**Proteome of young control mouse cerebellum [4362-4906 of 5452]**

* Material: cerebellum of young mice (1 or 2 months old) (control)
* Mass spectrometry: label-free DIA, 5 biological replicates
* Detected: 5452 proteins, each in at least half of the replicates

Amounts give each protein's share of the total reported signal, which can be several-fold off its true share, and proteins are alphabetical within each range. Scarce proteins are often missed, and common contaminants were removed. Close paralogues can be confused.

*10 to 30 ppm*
* Akap1 A-kinase anchor protein 1, mitochondrial
* Alg11 GDP-Man:Man(3)GlcNAc(2)-PP-Dol alpha-1,2-mannosyltransferase
* Ap5z1 AP-5 complex subunit zeta-1
* Arpc1b Actin-related protein 2/3 complex subunit 1B
* Bmpr2 Bone morphogenetic protein receptor type-2
* Cars2 Probable cysteine--tRNA ligase, mitochondrial
* Ciao3 Cytosolic iron-sulfur assembly component 3
* Ctu2 Cytoplasmic tRNA 2-thiolation protein 2
* Cyp4f3 Cytochrome P450 4F3
* Dcxr L-xylulose reductase
* Dmap1 DNA methyltransferase 1-associated protein 1
* Dnaja3 DnaJ homolog subfamily A member 3, mitochondrial
* Ece1 Endothelin-converting enzyme 1
* Eloa Elongin-A
* Eml3 Echinoderm microtubule-associated protein-like 3
* Exosc10 Exosome complex component 10
* Fam98a Protein FAM98A
* Gas1 Growth arrest-specific protein 1
* Gatb Glutamyl-tRNA(Gln) amidotransferase subunit B, mitochondrial
* Gng5 Guanine nucleotide-binding protein G(I)/G(S)/G(O) subunit gamma-5
* Golm2 Protein GOLM2
* Guf1 Translation factor Guf1, mitochondrial
* Ikbkb Inhibitor of nuclear factor kappa-B kinase subunit beta
* Ints5 Integrator complex subunit 5
* Ints8 Integrator complex subunit 8
* Irak1 Interleukin-1 receptor-associated kinase 1
* Jak1 Tyrosine-protein kinase JAK1
* Kank2 KN motif and ankyrin repeat domain-containing protein 2
* Kcnj12 ATP-sensitive inward rectifier potassium channel 12
* Klc4 Kinesin light chain 4
* Klhl22 Kelch-like protein 22
* Matn4 Matrilin-4
* Mon1a Vacuolar fusion protein MON1 homolog A
* Mrpl1 Large ribosomal subunit protein uL1m
* Mrpl30 Large ribosomal subunit protein uL30m
* Mrpl46 Large ribosomal subunit protein mL46
* Mterf2 Transcription termination factor 2, mitochondrial
* Mtnd5 NADH-ubiquinone oxidoreductase chain 5
* Ncbp3 Nuclear cap-binding protein subunit 3
* Nelfe Negative elongation factor E
* Nfya Nuclear transcription factor Y subunit alpha
* Nptxr Neuronal pentraxin receptor
* Nsd2 Histone-lysine N-methyltransferase NSD2
* Nudt19 Acyl-coenzyme A diphosphatase NUDT19
* Osbpl10 Oxysterol-binding protein-related protein 10
* Pdcl3 Phosducin-like protein 3
* Pik3r2 Phosphatidylinositol 3-kinase regulatory subunit beta
* Prpsap1 Phosphoribosyl pyrophosphate synthase-associated protein 1
* Rab34 Ras-related protein Rab-34
* Ralbp1 RalA-binding protein 1
* Rcn1 Reticulocalbin-1
* Rgl2 Ral guanine nucleotide dissociation stimulator-like 2
* Rnaseh2a Ribonuclease H2 subunit A
* Rundc3a RUN domain-containing protein 3A
* Selenoo Protein adenylyltransferase SelO, mitochondrial
* Slc4a2 Anion exchange protein 2
* Snapin SNARE-associated protein Snapin
* Spg11 Spatacsin
* Stx18 Syntaxin-18
* Taok2 Serine/threonine-protein kinase TAO2
* Thoc2 THO complex subunit 2
* Timm22 Mitochondrial import inner membrane translocase subunit Tim22
* Tmf1 TATA element modulatory factor
* Tsc1 Hamartin
* Ttc4 Tetratricopeptide repeat protein 4
* Ulk1 Serine/threonine-protein kinase ULK1
* Usp48 Ubiquitin carboxyl-terminal hydrolase 48
* Uvrag UV radiation resistance-associated protein
* Vipas39 Spermatogenesis-defective protein 39 homolog
* Vps72 Vacuolar protein sorting-associated protein 72 homolog
* Xxylt1 Xyloside xylosyltransferase 1

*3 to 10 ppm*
* Aasdhppt L-aminoadipate-semialdehyde dehydrogenase-phosphopantetheinyl transferase
* Aass Alpha-aminoadipic semialdehyde synthase, mitochondrial
* Aatf Protein AATF
* Abcd1 ATP-binding cassette sub-family D member 1
* Abl2 Tyrosine-protein kinase ABL2
* Abtb2 Ankyrin repeat and BTB/POZ domain-containing protein 2
* Adgrb3 Adhesion G protein-coupled receptor B3
* Aff4 AF4/FMR2 family member 4
* Agps Alkyldihydroxyacetonephosphate synthase, peroxisomal
* Ahsa2 Activator of 90 kDa heat shock protein ATPase homolog 2
* Akap9 A-kinase anchor protein 9
* Aldh1a2 Retinal dehydrogenase 2
* Aldh1b1 Aldehyde dehydrogenase X, mitochondrial
* Alkbh3 Alpha-ketoglutarate-dependent dioxygenase alkB homolog 3
* Alkbh7 Alpha-ketoglutarate-dependent dioxygenase alkB homolog 7, mitochondrial
* Anapc1 Anaphase-promoting complex subunit 1
* Anapc2 Anaphase-promoting complex subunit 2
* Anapc7 Anaphase-promoting complex subunit 7
* Ankle2 Ankyrin repeat and LEM domain-containing protein 2
* Apc2 Adenomatous polyposis coli protein 2
* Apoh Beta-2-glycoprotein 1
* Arap2 Arf-GAP with Rho-GAP domain, ANK repeat and PH domain-containing protein 2
* Arhgef10 Rho guanine nucleotide exchange factor 10
* Asphd1 Aspartate beta-hydroxylase domain-containing protein 1
* Astn1 Astrotactin-1
* Atg2a Autophagy-related protein 2 homolog A
* Atp6v1g1 V-type proton ATPase subunit G 1
* Atp8a2 Phospholipid-transporting ATPase IB
* Atrn Attractin
* B4galnt1 Beta-1,4 N-acetylgalactosaminyltransferase 1
* Banp Protein BANP
* Bcs1l Mitochondrial chaperone BCS1
* Bgn Biglycan
* Bicral BRD4-interacting chromatin-remodeling complex-associated protein-like
* Birc2 Baculoviral IAP repeat-containing protein 2
* Bloc1s3 Biogenesis of lysosome-related organelles complex 1 subunit 3
* Bop1 Ribosome biogenesis protein BOP1
* Borcs6 BLOC-1-related complex subunit 6
* Brap BRCA1-associated protein
* Brinp1 BMP/retinoic acid-inducible neural-specific protein 1
* Brms1l Breast cancer metastasis-suppressor 1-like protein
* Btbd8 BTB/POZ domain-containing protein 8
* Cab39l Calcium-binding protein 39-like
* Cacna1b Voltage-dependent N-type calcium channel subunit alpha-1B
* Casc3 Protein CASC3
* Caskin2 Caskin-2
* Casq2 Calsequestrin-2
* Cast Calpastatin
* Cbr2 Carbonyl reductase [NADPH] 2
* Ccdc177 Coiled-coil domain-containing protein 177
* Ccdc25 Coiled-coil domain-containing protein 25
* Ccdc85c Coiled-coil domain-containing protein 85C
* Ccnt1 Cyclin-T1
* Ccz1 Vacuolar fusion protein CCZ1 homolog
* Cd47 Leukocyte surface antigen CD47
* Cd82 CD82 antigen
* Cdh11 Cadherin-11
* Cdkal1 Threonylcarbamoyladenosine tRNA methylthiotransferase
* Cenpc Centromere protein C
* Cerk Ceramide kinase
* Cgnl1 Cingulin-like protein 1
* Chd8 Chromodomain-helicase-DNA-binding protein 8
* Chm Rab proteins geranylgeranyltransferase component A 1
* Cisd3 CDGSH iron-sulfur domain-containing protein 3, mitochondrial
* Clcn2 Chloride channel protein 2
* Clic6 Chloride intracellular channel protein 6
* Clk3 Dual specificity protein kinase CLK3
* Cnksr3 Connector enhancer of kinase suppressor of ras 3
* Cnnm4 Metal transporter CNNM4
* Cnpy3 Protein canopy homolog 3
* Cnpy4 Protein canopy homolog 4
* Cnr1 Cannabinoid receptor 1
* Cnst Consortin
* COA4 Cytochrome c oxidase assembly factor 4 homolog, mitochondrial
* Cog4 Conserved oligomeric Golgi complex subunit 4
* Cog6 Conserved oligomeric Golgi complex subunit 6
* Col6a1 Collagen alpha-1(VI) chain
* Col6a2 Collagen alpha-2(VI) chain
* Cox7a2l Cytochrome c oxidase subunit 7A2-like, mitochondrial
* Crkl Crk-like protein
* Cry1 Cryptochrome-1
* Cryzl2 Quinone oxidoreductase-like protein 2
* Cspg5 Chondroitin sulfate proteoglycan 5
* Cst3 Cystatin-C
* Cstf3 Cleavage stimulation factor subunit 3
* Ctnnal1 Alpha-catulin
* Cxadr Coxsackievirus and adenovirus receptor homolog
* D3Ertd751e UPF0462 protein C4orf33 homolog
* Dcaf6 DDB1- and CUL4-associated factor 6
* Ddo D-aspartate oxidase
* Ddx47 Probable ATP-dependent RNA helicase DDX47
* Des Desmin
* Dhrs11 Dehydrogenase/reductase SDR family member 11
* Dido1 Death-inducer obliterator 1
* Dipk1b Divergent protein kinase domain 1B
* Dnaja4 DnaJ homolog subfamily A member 4
* Dnajc18 DnaJ homolog subfamily C member 18
* Dpp7 Dipeptidyl peptidase 2
* Dpy19l3 Protein C-mannosyl-transferase DPY19L3
* Dtx3 Probable E3 ubiquitin-protein ligase DTX3
* Dusp10 Dual specificity protein phosphatase 10
* Dvl3 Segment polarity protein dishevelled homolog DVL-3
* Dync1i2 Cytoplasmic dynein 1 intermediate chain 2
* Eef2k Eukaryotic elongation factor 2 kinase
* Enpp1 Ectonucleotide pyrophosphatase/phosphodiesterase family member 1
* Enpp4 Bis(5'-adenosyl)-triphosphatase enpp4
* Entpd5 Ectonucleoside triphosphate diphosphohydrolase 5
* Ep400 E1A-binding protein p400
* Epb41l4b Band 4.1-like protein 4B
* Epha4 Ephrin type-A receptor 4
* Ercc3 General transcription and DNA repair factor IIH helicase/translocase subunit XPB
* Ercc4 DNA repair endonuclease XPF
* Ess2 Splicing factor ESS-2 homolog
* Exoc6 Exocyst complex component 6
* Exosc6 Exosome complex component MTR3
* F13a1 Coagulation factor XIII A chain
* Fads2 Acyl-CoA 6-desaturase
* Fam171b Protein FAM171B
* Fam20b Glycosaminoglycan xylosylkinase
* Fam91a1 Protein FAM91A1
* Fbxl17 F-box/LRR-repeat protein 17
* Fbxo7 F-box only protein 7
* Fer Tyrosine-protein kinase Fer
* Fgd4 FYVE, RhoGEF and PH domain-containing protein 4
* Fhip1b FHF complex subunit HOOK-interacting protein 1B
* Fkbp9 Peptidyl-prolyl cis-trans isomerase FKBP9
* Flrt3 Leucine-rich repeat transmembrane protein FLRT3
* Fn1 Fibronectin
* Fundc1 FUN14 domain-containing protein 1
* Galc Galactocerebrosidase
* Galnt16 Polypeptide N-acetylgalactosaminyltransferase 16
* Gemin5 Gem-associated protein 5
* Get4 Golgi to ER traffic protein 4 homolog
* Gla Alpha-galactosidase A
* Gnai3 Guanine nucleotide-binding protein G(i) subunit alpha-3
* Gnal Guanine nucleotide-binding protein G(olf) subunit alpha
* Golph3l Golgi phosphoprotein 3-like
* Gosr1 Golgi SNAP receptor complex member 1
* Gosr2 Golgi SNAP receptor complex member 2
* Gpat4 Glycerol-3-phosphate acyltransferase 4
* Gpt2 Alanine aminotransferase 2
* Grk6 G protein-coupled receptor kinase 6
* Gtf2e2 General transcription factor IIE subunit 2
* Haghl Hydroxyacylglutathione hydrolase-like protein
* Herc2 E3 ubiquitin-protein ligase HERC2
* Hook1 Protein Hook homolog 1
* Hscb Iron-sulfur cluster co-chaperone protein HscB
* Iba57 Iron-sulfur cluster assembly factor IBA57, mitochondrial
* Ica1 Islet cell autoantigen 1
* Iffo1 Non-homologous end joining factor IFFO1
* Ift122 Intraflagellar transport protein 122 homolog
* Inip SOSS complex subunit C
* Ints6 Integrator complex subunit 6
* Ints7 Integrator complex subunit 7
* Ints9 Integrator complex subunit 9
* Ip6k1 Inositol hexakisphosphate kinase 1
* Ipo11 Importin-11
* Ipo13 Importin-13
* Ipo4 Importin-4
* Ireb2 Iron-responsive element-binding protein 2
* Irf2bp1 Interferon regulatory factor 2-binding protein 1
* Irs1 Insulin receptor substrate 1
* Itch E3 ubiquitin-protein ligase Itchy
* Itih3 Inter-alpha-trypsin inhibitor heavy chain H3
* Itpr2 Inositol 1,4,5-trisphosphate-gated calcium channel ITPR2
* Jakmip3 Janus kinase and microtubule-interacting protein 3
* Jam2 Junctional adhesion molecule B
* Jcad Junctional cadherin 5-associated protein
* Kank3 KN motif and ankyrin repeat domain-containing protein 3
* Kank4 KN motif and ankyrin repeat domain-containing protein 4
* Kcnh1 Voltage-gated delayed rectifier potassium channel KCNH1
* Kcnj11 ATP-sensitive inward rectifier potassium channel 11
* Kdm3b Lysine-specific demethylase 3B
* Kdm5c Lysine-specific demethylase 5C
* Khdc4 KH homology domain-containing protein 4
* Khdrbs3 KH domain-containing, RNA-binding, signal transduction-associated protein 3
* Kif3c Kinesin-like protein KIF3C
* Klhl3 Kelch-like protein 3
* Kpna4 Importin subunit alpha-3
* Lama5 Laminin subunit alpha-5
* Lamp2 Lysosome-associated membrane glycoprotein 2
* Lbr Delta(14)-sterol reductase LBR
* Letmd1 LETM1 domain-containing protein 1
* Lias Lipoyl synthase, mitochondrial
* Lin9 Protein lin-9 homolog
* Lipe Hormone-sensitive lipase
* Lmf1 Lipase maturation factor 1
* Lmf2 Lipase maturation factor 2
* Lonp2 Lon protease homolog 2, peroxisomal
* Lrfn1 Leucine-rich repeat and fibronectin type III domain-containing protein 1
* Lrig1 Leucine-rich repeats and immunoglobulin-like domains protein 1
* Lrp8 Low-density lipoprotein receptor-related protein 8
* Lrrc8d Volume-regulated anion channel subunit LRRC8D
* Lrrn1 Leucine-rich repeat neuronal protein 1
* Lsm12 Protein LSM12
* Lyst Lysosomal-trafficking regulator
* Lzts3 Leucine zipper putative tumor suppressor 3
* Maged1 Melanoma-associated antigen D1
* Man2a2 Alpha-mannosidase 2x
* Map3k13 Mitogen-activated protein kinase kinase kinase 13
* Map4k2 Mitogen-activated protein kinase kinase kinase kinase 2
* Map4k5 Mitogen-activated protein kinase kinase kinase kinase 5
* Mapda N6-Methyl-AMP deaminase
* Mapk14 Mitogen-activated protein kinase 14
* Mapk6 Mitogen-activated protein kinase 6
* Mapk8ip1 C-Jun-amino-terminal kinase-interacting protein 1
* Mapk8ip2 C-Jun-amino-terminal kinase-interacting protein 2
* Max Protein max
* Mbd3 Methyl-CpG-binding domain protein 3
* Mboat2 Membrane-bound glycerophospholipid O-acyltransferase 2
* Mcmbp Mini-chromosome maintenance complex-binding protein
* Mettl13 eEF1A lysine and N-terminal methyltransferase
* Mettl3 N(6)-adenosine-methyltransferase catalytic subunit METTL3
* Mfhas1 Malignant fibrous histiocytoma-amplified sequence 1 homolog
* Mib1 E3 ubiquitin-protein ligase MIB1
* Mical1 [F-actin]-monooxygenase MICAL1
* Mlycd Malonyl-CoA decarboxylase, mitochondrial
* Mms19 MMS19 nucleotide excision repair protein homolog
* Mnat1 CDK-activating kinase assembly factor MAT1
* Mocs2 Molybdopterin synthase sulfur carrier subunit
* Mphosph6 M-phase phosphoprotein 6
* Mrpl10 Large ribosomal subunit protein uL10m
* Mrpl11 Large ribosomal subunit protein uL11m
* Mrpl16 Large ribosomal subunit protein uL16m
* Mrpl48 Large ribosomal subunit protein mL48
* Mrpl9 Large ribosomal subunit protein bL9m
* Mrps11 Small ribosomal subunit protein uS11m
* Mrps18a Large ribosomal subunit protein mL66
* Mrps7 Small ribosomal subunit protein uS7m
* Mrs2 Magnesium transporter MRS2 homolog, mitochondrial
* Mtfp1 Mitochondrial fission process protein 1
* Mtif2 Translation initiation factor IF-2, mitochondrial
* Mtpap Poly(A) RNA polymerase, mitochondrial
* Mtr Methionine synthase
* Mvb12a Multivesicular body subunit 12A
* Mvd Diphosphomevalonate decarboxylase
* Myl6b Myosin light chain 6B
* Myo10 Unconventional myosin-X
* Myo9a Unconventional myosin-IXa
* Nars2 Asparaginyl-tRNA synthetase
* Nat8l N-acetylaspartate synthetase
* Ncoa1 Nuclear receptor coactivator 1
* Ncoa7 Nuclear receptor coactivator 7
* Ncor1 Nuclear receptor corepressor 1
* Nde1 Nuclear distribution protein nudE homolog 1
* Ndn Necdin
* Ndufaf5 Arginine-hydroxylase NDUFAF5, mitochondrial
* Ndufb7 NADH dehydrogenase [ubiquinone] 1 beta subcomplex subunit 7
* Ndufv3 NADH dehydrogenase [ubiquinone] flavoprotein 3, mitochondrial
* Nectin2 Nectin-2
* Nek9 Serine/threonine-protein kinase Nek9
* Nelfcd Negative elongation factor D
* Nell2 Protein kinase C-binding protein NELL2
* Nes Nestin
* Ngdn Neuroguidin
* Ngef Ephexin-1
* Nhp2 H/ACA ribonucleoprotein complex subunit 2
* Nkrf NF-kappa-B-repressing factor
* Nosip Nitric oxide synthase-interacting protein
* Nrbp2 Nuclear receptor-binding protein 2
* Nrip2 Nuclear receptor-interacting protein 2
* Nubp1 Cytosolic Fe-S cluster assembly factor NUBP1
* Nubpl Iron-sulfur cluster transfer protein NUBPL
* Nudt12 NAD-capped RNA hydrolase NUDT12
* Nup188 Nucleoporin NUP188
* Nup35 Nucleoporin NUP35
* Nup43 Nucleoporin Nup43
* Nup88 Nuclear pore complex protein Nup88
* Nvl Nuclear valosin-containing protein-like
* Nwd2 NACHT and WD repeat domain-containing protein 2
* Nxn Nucleoredoxin
* Odf2 Outer dense fiber protein 2
* Ogfod1 Prolyl 3-hydroxylase OGFOD1
* Osbpl11 Oxysterol-binding protein-related protein 11
* Oscp1 Protein OSCP1
* Otud7a OTU domain-containing protein 7A
* Otud7b OTU domain-containing protein 7B
* P4ha1 Prolyl 4-hydroxylase subunit alpha-1
* Paf1 RNA polymerase II-associated factor 1 homolog
* Pak3 Serine/threonine-protein kinase PAK 3
* Palld Palladin
* Panx2 Pannexin-2
* Paox Peroxisomal N(1)-acetyl-spermine/spermidine oxidase
* Pbx1 Pre-B-cell leukemia transcription factor 1
* Pdcd4 Programmed cell death protein 4
* Pde8a High affinity cAMP-specific and IBMX-insensitive 3',5'-cyclic phosphodiesterase 8A
* Pde9a High affinity cGMP-specific 3',5'-cyclic phosphodiesterase 9A
* Pdk1 [Pyruvate dehydrogenase (acetyl-transferring)] kinase isozyme 1, mitochondrial
* Pecam1 Platelet endothelial cell adhesion molecule
* Pef1 Peflin
* Pex1 Peroxisomal ATPase PEX1
* Pex14 Peroxisomal membrane protein PEX14
* Pfkfb4 6-phosphofructo-2-kinase/fructose-2,6-bisphosphatase 4
* Pggt1b Geranylgeranyl transferase type-1 subunit beta
* Phf10 PHD finger protein 10
* Phf8 Histone lysine demethylase PHF8
* Pi4kb Phosphatidylinositol 4-kinase beta
* Pip4k2b Phosphatidylinositol 5-phosphate 4-kinase type-2 beta
* Pkn2 Serine/threonine-protein kinase N2
* Plcd3 1-phosphatidylinositol 4,5-bisphosphate phosphodiesterase delta-3
* Plce1 1-phosphatidylinositol 4,5-bisphosphate phosphodiesterase epsilon-1
* Plekha1 Pleckstrin homology domain-containing family A member 1
* Plpp6 Polyisoprenoid diphosphate/phosphate phosphohydrolase PLPP6
* Plxdc2 Plexin domain-containing protein 2
* Pml Protein PML
* Pmvk Phosphomevalonate kinase
* Pnkp Bifunctional polynucleotide phosphatase/kinase
* Poglut1 Protein O-glucosyltransferase 1
* Pold1 DNA polymerase delta catalytic subunit
* Polr3c DNA-directed RNA polymerase III subunit RPC3
* Ppcs Phosphopantothenate--cysteine ligase
* Ppip5k2 Inositol hexakisphosphate and diphosphoinositol-pentakisphosphate kinase 2
* Ppp1r18 Phostensin
* Ppp1r37 Protein phosphatase 1 regulatory subunit 37
* Ppp2r1b Serine/threonine-protein phosphatase 2A 65 kDa regulatory subunit A beta isoform
* Ppp4c Serine/threonine-protein phosphatase 4 catalytic subunit
* Ppp4r3a Serine/threonine-protein phosphatase 4 regulatory subunit 3A
* Pptc7 Protein phosphatase PTC7 homolog
* Prkag1 5'-AMP-activated protein kinase subunit gamma-1
* Prmt7 Protein arginine N-methyltransferase 7
* Prpf40b Pre-mRNA-processing factor 40 homolog B
* Prps2 Ribose-phosphate pyrophosphokinase 2
* Prr12 Proline-rich protein 12
* Ptma Prothymosin alpha
* Ptpn12 Tyrosine-protein phosphatase non-receptor type 12
* Ptprg Receptor-type tyrosine-protein phosphatase gamma
* Pwp1 Periodic tryptophan protein 1 homolog
* Pym1 Partner of Y14 and mago
* Q9CWU4 UPF0690 protein C1orf52 homolog
* Qprt Nicotinate-nucleotide pyrophosphorylase [carboxylating]
* Rab28 Ras-related protein Rab-28
* Rab8a Ras-related protein Rab-8A
* Rasal1 RasGAP-activating-like protein 1
* Rasgrf1 Ras-specific guanine nucleotide-releasing factor 1
* Rbbp6 E3 ubiquitin-protein ligase RBBP6
* Rbm28 RNA-binding protein 28
* Rcan3 Calcipressin-3
* Reep6 Receptor expression-enhancing protein 6
* Rell2 RELT-like protein 2
* Reps2 RalBP1-associated Eps domain-containing protein 2
* Riox1 Ribosomal oxygenase 1
* Rmnd5a E3 ubiquitin-protein ligase RMND5A
* Rnaseh2c Ribonuclease H2 subunit C
* Rnaset2a/Rnaset2b Ribonuclease T2-A
* Rnd2 Rho-related GTP-binding protein RhoN
* Rps15 Small ribosomal subunit protein uS19
* Rps6kc1 Ribosomal protein S6 kinase delta-1
* Rpusd2 Pseudouridylate synthase RPUSD2
* Rpusd3 Mitochondrial mRNA pseudouridine synthase Rpusd3
* Rrp12 RRP12-like protein
* Rrs1 Ribosome biogenesis regulatory protein homolog
* Rtn4r Reticulon-4 receptor
* Rufy1 RUN and FYVE domain-containing protein 1
* Rufy2 RUN and FYVE domain-containing protein 2
* Safb2 Scaffold attachment factor B2
* Samd4a Protein Smaug homolog 1
* Sbk1 Serine/threonine-protein kinase SBK1
* Scaf1 Splicing factor, arginine/serine-rich 19
* Selenos Selenoprotein S
* Sema4d Semaphorin-4D
* Serac1 Protein SERAC1
* Setdb1 Histone-lysine N-methyltransferase SETDB1
* Sfswap Splicing factor, suppressor of white-apricot homolog
* Shc3 SHC-transforming protein 3
* Shprh E3 ubiquitin-protein ligase SHPRH
* Sipa1l1 Signal-induced proliferation-associated 1-like protein 1
* Sipa1l3 Signal-induced proliferation-associated 1-like protein 3
* Slain1 SLAIN motif-containing protein 1
* Slain2 SLAIN motif-containing protein 2
* Slc13a5 Na(+)/citrate cotransporter
* Slc1a4 Neutral amino acid transporter A
* Slc30a1 Proton-coupled zinc antiporter SLC30A1
* Slc35e1 Solute carrier family 35 member E1
* Slc38a2 Sodium-coupled neutral amino acid symporter 2
* Slc39a10 Zinc transporter ZIP10
* Slc39a6 Zinc transporter ZIP6
* Slc6a5 Sodium- and chloride-dependent glycine transporter 2
* Slc7a14 Solute carrier family 7 member 14
* Slc7a6os Probable RNA polymerase II nuclear localization protein SLC7A6OS
* Slc8a3 Sodium/calcium exchanger 3
* Slc9a8 Sodium/hydrogen exchanger 8
* Slco4a1 Solute carrier organic anion transporter family member 4A1
* Slitrk2 SLIT and NTRK-like protein 2
* Smad3 Mothers against decapentaplegic homolog 3
* Smap1 Stromal membrane-associated protein 1
* Smarcc1 SWI/SNF complex subunit SMARCC1
* Smarce1 SWI/SNF-related matrix-associated actin-dependent regulator of chromatin subfamily E member 1
* Smg7 Nonsense-mediated mRNA decay factor SMG7
* Snx19 Sorting nexin-19
* Snx9 Sorting nexin-9
* Spats2 Spermatogenesis-associated serine-rich protein 2
* Specc1l Cytospin-A
* Spen Msx2-interacting protein
* Srp9 Signal recognition particle 9 kDa protein
* Ss18l1 Calcium-responsive transactivator
* Ssu72 RNA polymerase II subunit A C-terminal domain phosphatase SSU72
* Stag1 Cohesin subunit SA-1
* Stat3 Signal transducer and activator of transcription 3
* Stk3 Serine/threonine-protein kinase 3
* Stk38 Serine/threonine-protein kinase 38
* Stn1 CST complex subunit STN1
* Stx8 Syntaxin-8
* Sugct Succinyl-CoA:glutarate CoA-transferase
* Sun2 SUN domain-containing protein 2
* Syne2 Nesprin-2
* Synj2 Synaptojanin-2
* Syt9 Synaptotagmin-9
* Tax1bp1 Tax1-binding protein 1 homolog
* Tbc1d1 TBC1 domain family member 1
* Tbc1d24 TBC1 domain family member 24
* Tbl1xr1 F-box-like/WD repeat-containing protein TBL1XR1
* Tcf4 Transcription factor 4
* Tdrd7 Tudor domain-containing protein 7
* Tex2 Testis-expressed protein 2
* Tfeb Transcription factor EB
* Tgs1 Trimethylguanosine synthase
* Tigar Fructose-2,6-bisphosphatase TIGAR
* Tlk2 Serine/threonine-protein kinase tousled-like 2
* Tm9sf4 Transmembrane 9 superfamily member 4
* Tmed5 Transmembrane emp24 domain-containing protein 5
* Tmem143 Transmembrane protein 143
* Tmem151a Transmembrane protein 151A
* Tmem62 Transmembrane protein 62
* Tmem63a Mechanosensitive cation channel TMEM63A
* Tmem63c Osmosensitive cation channel TMEM63C
* Tmtc3 Protein O-mannosyl-transferase TMTC3
* Tnks Poly [ADP-ribose] polymerase tankyrase-1
* Tnpo3 Transportin-3
* Tns2 Tensin-2
* Top3b DNA topoisomerase 3-beta-1
* Tp53rkb EKC/KEOPS complex subunit Tp53rkb
* Tpm2 Tropomyosin beta chain
* Tprkb EKC/KEOPS complex subunit Tprkb
* Ttc39c Tetratricopeptide repeat protein 39C
* Ttc9b Tetratricopeptide repeat protein 9B
* Ttc9c Tetratricopeptide repeat protein 9C
* Ttpal Alpha-tocopherol transfer protein-like
* Ttyh2 Protein tweety homolog 2
* Tyw5 tRNA wybutosine-synthesizing protein 5
* Unk RING finger protein unkempt homolog
* Uprt Uracil phosphoribosyltransferase homolog
* Usp33 Ubiquitin carboxyl-terminal hydrolase 33
* Usp54 Ubiquitin carboxyl-terminal hydrolase 54
* Vash1 Tubulinyl-Tyr carboxypeptidase 1
* Vps50 Syndetin
* Vrk1 Serine/threonine-protein kinase VRK1
* Vti1a Vesicle transport through interaction with t-SNAREs homolog 1A
* Vtn Vitronectin
* Vwa1 von Willebrand factor A domain-containing protein 1
* Vwf von Willebrand factor
* Wac WW domain-containing adapter protein with coiled-coil
* Wdr59 GATOR2 complex protein WDR59
* Wdr6 tRNA (34-2'-O)-methyltransferase regulator WDR6
* Wdr81 WD repeat-containing protein 81
* Wdr91 WD repeat-containing protein 91
* Wiz Protein Wiz
* Wwc1 Protein KIBRA
* Wwp1 NEDD4-like E3 ubiquitin-protein ligase WWP1
* Xiap E3 ubiquitin-protein ligase XIAP
* Xkr7 XK-related protein 7
* Ythdf1 YTH domain-containing family protein 1
* Zc3h11a Zinc finger CCCH domain-containing protein 11A
* Zc3h15 Zinc finger CCCH domain-containing protein 15
* Zc3h18 Zinc finger CCCH domain-containing protein 18
* Zhx2 Zinc fingers and homeoboxes protein 2
* Zmiz2 Zinc finger MIZ domain-containing protein 2
* Znf532 Zinc finger protein 532
* Znf638 Zinc finger protein 638
* Znf703 Zinc finger protein 703
* Znf771 Zinc finger protein 771
* Znfx1 NFX1-type zinc finger-containing protein 1
* Zpr1 Zinc finger protein ZPR1
* Zswim8 Zinc finger SWIM domain-containing protein 8
* Zw10 Centromere/kinetochore protein zw10 homolog